rpl-11.1 Large ribosomal subunit protein uL5A in Caenorhabditis elegans

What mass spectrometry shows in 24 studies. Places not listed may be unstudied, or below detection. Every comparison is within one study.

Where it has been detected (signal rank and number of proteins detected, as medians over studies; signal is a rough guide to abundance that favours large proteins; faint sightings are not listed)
gonad | #91 of 2500 (1 study)
whole worm | #70 of 1400 (1 study)
germline | #74 of 720 (1 study)
intestine | #130 of 2100 (1 study)
whole body | #280 of 4900 (8 studies, middle half 210 to 420)
whole organism | #310 of 4100 (6 studies, 74 to 1700)
L4 larva | #380 of 6000 (1 study)
gravid adult | #340 of 3400 (1 study)
adult worm | #430 of 2100 (1 study)
whole animal | #1300 of 4700 (2 studies, 680 to 2000)
larva | #1700 of 3300 (1 study)

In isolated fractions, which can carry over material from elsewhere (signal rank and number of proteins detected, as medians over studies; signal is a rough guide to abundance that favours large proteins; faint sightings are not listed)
whole animal, polysomes | #68 of 2900 (1 study)
L4 larva, mitochondria | #150 of 5900 (1 study)
whole-animal lysate, insoluble fraction | #480 of 2700 (1 study)
whole-animal lysate, soluble fraction | #930 of 4000 (1 study)

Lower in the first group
adult day 10 vs adult day 1, in single whole adult Caenorhabditis elegans worms: 5.5x (n=10)
adult day 5 vs adult day 1, in single whole adult Caenorhabditis elegans worms: 4.7x (n=11)
added Hsp17 vs no added chaperone, in soluble fraction of lysate from non-synchronized hsp-17 deletion Caenorhabditis elegans heated at 37 °C: 1.7x (n=4)
day 5 vs day 1 of adulthood, wild type, in whole adult C. elegans worms: 2.6x (n=4)
day 15 vs day 1 of adulthood, wild type, in whole adult C. elegans worms: 2.7x (n=4)
daf-2(e1370) vs wild type, both at day 15 of adulthood, in whole adult C. elegans worms: 1.5x (n=4)
tif-1A RNAi vs control RNAi at adult day 12, in whole adult Caenorhabditis elegans worms fed E. coli HT115: 2.5x (n=5)
adult day 12 vs adult day 2, both control RNAi, in whole adult Caenorhabditis elegans worms fed E. coli HT115: 1.6x (n=5)

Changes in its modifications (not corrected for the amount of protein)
K85 ubiquitination (diGly remnant on lysine) (Q94300): rpn-6 RNAi vs empty-vector RNAi, in whole day-5 adult Caenorhabditis elegans worms: 1.8x higher (n=3)
K92 ubiquitination (diGly remnant on lysine) (Q94300): rpn-6 RNAi vs empty-vector RNAi, in whole day-5 adult Caenorhabditis elegans worms: 2.7x higher (n=3)